== PI 16:1_20:4 ==

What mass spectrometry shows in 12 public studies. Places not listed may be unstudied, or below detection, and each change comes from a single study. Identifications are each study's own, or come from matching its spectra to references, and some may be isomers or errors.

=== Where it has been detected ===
• 17CM98 cells (Canis lupus familiaris) [1 study]
• Abram cells (Canis lupus familiaris) [1 study]
• Angus cells (Canis lupus familiaris) [1 study]
• Bliley cells (Canis lupus familiaris) [1 study]
• C2 cells (Canis lupus familiaris) [1 study]
• CML10C2 cells (Canis lupus familiaris) [1 study]
• CML6M cells (Canis lupus familiaris) [1 study]
• CMT12 cells (Canis lupus familiaris) [1 study]
• CMT27 cells (Canis lupus familiaris) [1 study]
• CTAC cells (Canis lupus familiaris) [1 study]
• Cindy-HSA cells (Canis lupus familiaris) [1 study]
• D17 cells (Canis lupus familiaris) [1 study]
• DH82 cells (Canis lupus familiaris) [1 study]
• Den-HSA cells (Canis lupus familiaris) [1 study]
• Gracie cells (Canis lupus familiaris) [1 study]
• HMPOS cells (Canis lupus familiaris) [1 study]
• Jones cells (Canis lupus familiaris) [1 study]
• Kinsey cells (Canis lupus familiaris) [1 study]
• McKinley cells (Canis lupus familiaris) [1 study]
• Moresco cells (Canis lupus familiaris) [1 study]
• Nike cells (Canis lupus familiaris) [1 study]
• OS24 cells (Canis lupus familiaris) [1 study]
• OSA8 cells (Canis lupus familiaris) [1 study]
• PARKS cells (Canis lupus familiaris) [1 study]
• SB cells (Canis lupus familiaris) [1 study]
• STSA-1 cells (Canis lupus familiaris) [1 study]
• Tyler1 cells (Canis lupus familiaris) [1 study]
• Tyler2 cells (Canis lupus familiaris) [1 study]
• Yamane cells (Canis lupus familiaris) [1 study]
• A549 cells (Homo sapiens) [1 study]
• A549 cells (Homo sapiens with Rickettsia parkeri) [1 study]
• MDA-MB-231 cells (Homo sapiens) [1 study]
• MIA PaCa-2 cells (Homo sapiens) [1 study]
• testis (Mus musculus) [1 study]
• retina (Mus musculus) [1 study]
• ear skin (Mus musculus) [1 study]
• KPC cells (Mus musculus) [1 study]
• liver (Mus musculus) [1 study]
• liver tumor (Mus musculus) [1 study]
• cerebrum (Mus musculus) [1 study]
• spinal cord (Mus musculus) [1 study]
• bone marrow-derived macrophages (Mus musculus) [1 study]
• optic tectum (Xenopus laevis) [1 study]

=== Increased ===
• LPS plus IFNγ vs untreated — bone marrow-derived macrophages from mice — 3.1-fold (n=4)
• Spade vs wild type at 10 weeks — ear skin of mice at 10 weeks of age — 3-fold (n=3)
• Fads2 knockout vs wild type — testis of 8-10 week old male C57BL/6J mice — 1.7-fold (n=3)